**SVIL, supervillin in Equus caballus [ENSECAP00000018574]**

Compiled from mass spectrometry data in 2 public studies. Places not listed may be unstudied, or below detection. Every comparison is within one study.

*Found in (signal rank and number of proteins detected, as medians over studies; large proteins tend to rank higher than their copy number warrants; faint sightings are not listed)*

  left ventricle [no. 2000 of 4500 (1 study)]
  superficial digital flexor tendon [no. 2100 of 4600 (1 study)]
  deep digital flexor tendon [no. 2300 of 3900 (1 study)]
  right ventricle [no. 2500 of 4600 (1 study)]
  common digital extensor tendon [no. 2300 of 3800 (1 study)]
  right atrium [no. 2800 of 4800 (1 study)]
  left atrium [no. 2700 of 4500 (1 study)]